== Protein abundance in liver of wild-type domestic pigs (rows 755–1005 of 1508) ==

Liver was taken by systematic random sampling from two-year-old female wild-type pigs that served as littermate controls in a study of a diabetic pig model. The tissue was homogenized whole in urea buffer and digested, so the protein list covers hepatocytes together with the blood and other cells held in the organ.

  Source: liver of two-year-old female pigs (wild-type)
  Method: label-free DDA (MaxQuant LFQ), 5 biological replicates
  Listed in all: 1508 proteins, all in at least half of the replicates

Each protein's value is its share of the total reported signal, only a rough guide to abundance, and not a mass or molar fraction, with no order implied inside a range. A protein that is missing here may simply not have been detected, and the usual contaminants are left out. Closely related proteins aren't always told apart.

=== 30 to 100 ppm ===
gene or accession	description
ANXA1	Annexin A1
ARF6	ADP-ribosylation factor 6
ASPA	Aspartoacylase
ATP1B1	Sodium/potassium-transporting ATPase subunit beta-1
CAPZA1	F-actin-capping protein subunit alpha-1
CAPZB	F-actin-capping protein subunit beta
CDC42	Cell division control protein 42 homolog
COPB1	Coatomer subunit beta
COX7A1	Cytochrome c oxidase subunit 7A1, mitochondrial
CRYAB	Alpha-crystallin B chain
CYCS	Cytochrome c
CYP51A1	Lanosterol 14-alpha demethylase
DAD1	Dolichyl-diphosphooligosaccharide--protein glycosyltransferase subunit DAD1
DDO	D-aspartate oxidase
DDX39B	Spliceosome RNA helicase DDX39B
DES	Desmin
DPP4	Dipeptidyl peptidase 4
EEF1B	Elongation factor 1-beta
F2	Prothrombin
FBN1	Fibrillin-1
FDX1	Adrenodoxin, mitochondrial
GPX4	Phospholipid hydroperoxide glutathione peroxidase
HMGN2	Non-histone chromosomal protein HMG-17
ITGB1	Integrin beta-1
MAOA	Amine oxidase [flavin-containing] A
MBL1	Mannose-binding protein A
MSMO1	Methylsterol monooxygenase 1
MSN	Moesin
NP_001038024	serine/threonine-protein phosphatase PP1-alpha catalytic subunit
NP_001090924	F-actin-capping protein subunit alpha-2
NP_001106165	heterogeneous nuclear ribonucleoprotein A/B
NP_001106907	alpha-2-macroglobulin receptor-associated protein precursor
NP_001116576	cathepsin Z precursor
NP_001127826	actin-related protein 2
NP_001136368	erlin-1
NP_001138398	proteasome subunit beta type-6
NP_001138695	retinol-binding protein 5
NP_001157475	coagulation factor IX
NP_001163994	ferrochelatase, mitochondrial
NP_001171999	ran-specific GTPase-activating protein
NP_001172062	ubiquitin-conjugating enzyme E2 L3
NP_001172101	ubiquinol-cytochrome c reductase binding protein
NP_001177118	tricarboxylate transport protein, mitochondrial
NP_001177145	diablo homolog, mitochondrial
NP_001188360	selenoprotein O
NP_001230144	exportin-2
NP_001230268	lumican precursor
NP_001230283	delta(24)-sterol reductase
NP_001230604	thiopurine S-methyltransferase
NP_001230725	NADH dehydrogenase
NP_001230754	protein transport protein Sec61 subunit beta
NP_001230997	60S ribosomal protein L13a isoform 1
NP_001231015	eukaryotic translation initiation factor 3 subunit L
NP_001231072	sorcin isoform 2
NP_001231080	26S protease regulatory subunit 4
NP_001231084	lysosome membrane protein 2 precursor
NP_001231086	peptidyl-prolyl cis-trans isomerase FKBP3
NP_001231183	ras-related protein Rab-5C
NP_001231205	thioredoxin-like protein 1
NP_001231282	proteasome subunit beta type-1
NP_001231315	peptidyl-prolyl cis-trans isomerase D
NP_001231316	tumor protein D52
NP_001231355	aminomethyltransferase, mitochondrial
NP_001231372	NSFL1 cofactor p47
NP_001231397	proteasome subunit alpha type-4
NP_001231552	protein LYRIC
NP_001231560	cytoskeleton-associated protein 4
NP_001231661	carbonyl reductase
NP_001231880	leucine-rich repeat-containing protein 59
NP_001233132	ATP-dependent RNA helicase DDX3X
NP_001302707	PDZ and LIM domain protein 1
RAB11A	Ras-related protein Rab-11A
RAB32	Ras-related protein Rab-32
RPL10	Large ribosomal subunit protein uL16
RPL11	Large ribosomal subunit protein uL5
RPL21	Large ribosomal subunit protein eL21
RPL23	Large ribosomal subunit protein uL14
RPS17	Small ribosomal subunit protein eS17
RTCB	RNA-splicing ligase RtcB homolog
S100A12	Protein S100-A12
SEPHS2	Selenide, water dikinase 2
SRSF1	Serine/arginine-rich splicing factor 1
STAT1	Signal transducer and activator of transcription 1
TPM1	Tropomyosin alpha-1 chain
TTR	Transthyretin
XP_001925705	serine--tRNA ligase, cytoplasmic
XP_001925819	ubiquitin carboxyl-terminal hydrolase 5 isoform X3
XP_001925937	26S proteasome non-ATPase regulatory subunit 1
XP_001926739	ras-related protein Rab-2A
XP_001926746	transmembrane emp24 domain-containing protein 10
XP_001927475	ADP/ATP translocase 2
XP_001928025	proteasome subunit alpha type-3
XP_001928802	retinol dehydrogenase 11 isoform X4
XP_001929028	glutaredoxin-related protein 5, mitochondrial
XP_001929155	GMP reductase 1 isoform X2
XP_003121807	acidic leucine-rich nuclear phosphoprotein 32 family member A
XP_003121927	S-methyl-5-thioadenosine phosphorylase
XP_003122486	NADH dehydrogenase
XP_003122590	delta(14)-sterol reductase
XP_003123013	proteasome subunit alpha type-1
XP_003123362	lysosomal alpha-mannosidase isoform X2
XP_003123394	methylthioribose-1-phosphate isomerase
XP_003123722	transmembrane emp24 domain-containing protein 9
XP_003126085	histone H1.0
XP_003126145	peptidyl-prolyl cis-trans isomerase FKBP11
XP_003127050	cytochrome b-c1 complex subunit Rieske, mitochondrial
XP_003128180	alpha-1B-glycoprotein
XP_003128181	40S ribosomal protein S5
XP_003129789	dipeptidyl peptidase 1 isoform X1
XP_003131314	beta-2-glycoprotein 1 isoform X1
XP_003131485	keratin, type I cytoskeletal 19
XP_003131544	26S proteasome non-ATPase regulatory subunit 3
XP_003131557	60S ribosomal protein L19
XP_003131925	thioredoxin domain-containing protein 17
XP_003132681	protein disulfide-isomerase A5
XP_003134215	NADH dehydrogenase
XP_003135523	biglycan isoform X2
XP_003353634	aldehyde dehydrogenase X, mitochondrial
XP_003353965	reticulocalbin-1
XP_003354038	mitochondrial import inner membrane translocase subunit Tim13
XP_003354699	peroxisomal 2,4-dienoyl-CoA reductase isoform X1
XP_003354827	prenylcysteine oxidase 1
XP_003355850	ubiquinone biosynthesis protein COQ9, mitochondrial
XP_003356343	tyrosine--tRNA ligase, cytoplasmic isoform X1
XP_003356895	grpE protein homolog 1, mitochondrial
XP_003361422	gamma-glutamylcyclotransferase isoform X1
XP_003481553	lipoamide acyltransferase component of branched-chain alpha-keto acid dehydrogenase complex, mitochondrial isoform X2
XP_003481678	SPRY domain-containing protein 4
XP_003483226	mitochondrial carnitine/acylcarnitine carrier protein
XP_003483948	putative hydrolase RBBP9
XP_003484266	vesicle-trafficking protein SEC22b
XP_005653330	xaa-Pro dipeptidase
XP_005656706	prolargin
XP_005659590	tropomyosin alpha-1 chain isoform X22
XP_005660264	tropomyosin beta chain isoform X2
XP_005660570	serine/threonine-protein phosphatase 2A activator isoform X2
XP_005660807	peptidyl-prolyl cis-trans isomerase FKBP2 isoform X2
XP_005661711	heat shock 70 kDa protein 4
XP_005662732	EMILIN-1 isoform X2
XP_005663231	nitrilase homolog 1 isoform X3
XP_005663276	spectrin alpha chain, erythrocytic 1
XP_005663466	interleukin enhancer-binding factor 2
XP_005663949	prostaglandin E synthase 3 isoform X2
XP_005664319	ubiquitin-conjugating enzyme E2 N
XP_005664792	aldehyde dehydrogenase family 16 member A1 isoform X10
XP_005666843	septin-11 isoform X8
XP_005668988	nucleoside diphosphate kinase A isoform X1
XP_005669190	myb-binding protein 1A isoform X2
XP_005669257	asialoglycoprotein receptor 2 isoform X4
XP_005671112	group XIIB secretory phospholipase A2-like protein isoform X3
XP_005671198	redox-regulatory protein FAM213A isoform X3
XP_005671204	annexin A11 isoform X2
XP_005672350	UDP glucuronosyltransferase 1 family, polypeptide A6 isoform X1
XP_013833856	serpin A3-5
XP_013834996	dolichyl-diphosphooligosaccharide--protein glycosyltransferase subunit STT3A isoform X1
XP_013837936	CD166 antigen isoform X2
XP_013840158	brain acid soluble protein 1
XP_013841286	glucokinase isoform X2
XP_013852265	microsomal glutathione S-transferase 3 isoform X1
XP_020919150	platelet glycoprotein 4-like
XP_020919537	glycine dehydrogenase (decarboxylating), mitochondrial
XP_020919974	bifunctional glutamate/proline--tRNA ligase isoform X2
XP_020920814	lambda-crystallin homolog isoform X2
XP_020921522	citrate lyase subunit beta-like protein, mitochondrial isoform X2
XP_020921569	collagen alpha-1(IV) chain
XP_020922127	mitochondrial dicarboxylate carrier
XP_020922634	membrane primary amine oxidase-like isoform X2
XP_020922930	dynein light chain 2, cytoplasmic
XP_020923425	mitochondrial 2-oxoglutarate/malate carrier protein isoform X1
XP_020923468	very long-chain specific acyl-CoA dehydrogenase, mitochondrial isoform X4
XP_020923822	26S proteasome non-ATPase regulatory subunit 5
XP_020923906	actin-related protein 2/3 complex subunit 4 isoform X2
XP_020924272	eukaryotic translation initiation factor 4 gamma 1 isoform X17
XP_020924841	26S proteasome non-ATPase regulatory subunit 6
XP_020925095	ras-related protein Rab-7a isoform X1
XP_020925129	signal recognition particle receptor subunit beta
XP_020925190	coatomer subunit beta
XP_020926223	protein TFG isoform X4
XP_020926259	microtubule-associated protein 4 isoform X32
XP_020926619	carbonyl reductase
XP_020926968	mitochondrial import receptor subunit TOM70
XP_020927108	ATP synthase-coupling factor 6, mitochondrial
XP_020927281	programmed cell death 6-interacting protein isoform X2
XP_020927726	protein SET isoform X3
XP_020928120	APOBEC1 complementation factor isoform X2
XP_020928764	bifunctional 3-phosphoadenosine 5-phosphosulfate synthase 2 isoform X3
XP_020928849	xaa-Pro aminopeptidase 1 isoform X4
XP_020929150	up-regulated during skeletal muscle growth protein 5
XP_020929234	dihydropyrimidinase-related protein 2 isoform X2
XP_020930257	septin-2 isoform X2
XP_020930478	phenylalanine--tRNA ligase beta subunit isoform X1
XP_020931244	cytochrome P450 4V2 isoform X1
XP_020931601	UDP-glucose:glycoprotein glucosyltransferase 1 isoform X2
XP_020931811	obg-like ATPase 1
XP_020932909	ADP-ribosylation factor 1 isoform X3
XP_020933972	ankyrin-1
XP_020934043	core histone macro-H2A.1 isoform X4
XP_020934317	histone H2A.V
XP_020935071	RNA-binding motif protein, X chromosome isoform X1
XP_020935074	glycerol kinase isoform X9
XP_020935286	dihydrofolate reductase isoform X1
XP_020937378	methyltransferase-like protein 7A
XP_020937502	complement factor H isoform X2
XP_020938316	src substrate cortactin isoform X5
XP_020938562	reticulon-3
XP_020938684	catenin delta-1 isoform X13
XP_020938897	transitional endoplasmic reticulum ATPase isoform X1
XP_020938907	growth arrest-specific protein 2
XP_020939193	60S ribosomal protein L18a isoform X2
XP_020939431	N-fatty-acyl-amino acid synthase/hydrolase PM20D1 isoform X3
XP_020939457	interleukin enhancer-binding factor 3 isoform X4
XP_020939646	far upstream element-binding protein 2 isoform X2
XP_020940518	matrin-3 isoform X4
XP_020940899	rho GTPase-activating protein 1 isoform X2
XP_020941233	actin-related protein 2/3 complex subunit 1B isoform X1
XP_020941896	transferrin receptor protein 2 isoform X2
XP_020941908	guanine nucleotide-binding protein G(I)/G(S)/G(T) subunit beta-2
XP_020941922	mitochondrial fission 1 protein
XP_020942213	40S ribosomal protein S15a isoform X2
XP_020942217	nodal modulator 1
XP_020943241	echinoderm microtubule-associated protein-like 4 isoform X7
XP_020943317	EH domain-containing protein 3
XP_020943521	14-3-3 protein theta
XP_020944110	monocarboxylate transporter 1 isoform X1
XP_020944326	ATP-binding cassette sub-family D member 3 isoform X2
XP_020944818	copine-3 isoform X4
XP_020945342	heterogeneous nuclear ribonucleoprotein Q isoform X3
XP_020945467	protein S100-A1 isoform X2
XP_020945608	Na(+)/H(+) exchange regulatory cofactor NHE-RF3
XP_020946209	collagen alpha-1(XIV) chain isoform X4
XP_020947459	proliferation-associated protein 2G4 isoform X2
XP_020948755	tubulin--tyrosine ligase-like protein 12
XP_020948874	2-oxoisovalerate dehydrogenase subunit alpha, mitochondrial isoform X2
XP_020949289	acyl-CoA synthetase family member 3, mitochondrial isoform X3
XP_020949450	alanine--tRNA ligase, cytoplasmic
XP_020950008	heterogeneous nuclear ribonucleoprotein L
XP_020950419	AP-2 complex subunit alpha-1 isoform X2
XP_020950699	isochorismatase domain-containing protein 2 isoform X1
XP_020951713	vesicle-associated membrane protein-associated protein A isoform X2
XP_020951826	small nuclear ribonucleoprotein Sm D1 isoform X2
XP_020952320	thioredoxin domain-containing protein 12
XP_020952779	probable proline dehydrogenase 2 isoform X12
XP_020953924	heterogeneous nuclear ribonucleoproteins C1/C2 isoform X4
XP_020954784	pyruvate kinase PKM isoform X8
XP_020954871	GMP reductase 2 isoform X2
XP_020955035	spectrin beta chain, erythrocytic
XP_020955174	ectonucleoside triphosphate diphosphohydrolase 5 isoform X2
XP_020955329	serpin A3-8
XP_020955331	serpin A3-8
XP_020955494	histone H1.5
XP_020958334	40S ribosomal protein S27-like